Glycine max Purple acid phosphatase (G0T440)

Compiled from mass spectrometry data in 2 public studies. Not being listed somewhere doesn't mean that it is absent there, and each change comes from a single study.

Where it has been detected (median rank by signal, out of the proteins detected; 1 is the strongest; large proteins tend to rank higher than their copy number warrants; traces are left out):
* radicle | #300 of 3100 (1 study)
* root | #410 of 5500 (1 study)

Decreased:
* 50 mM CaCl2 vs water — radicles of germinating soybean seeds — 2.1-fold (n=3)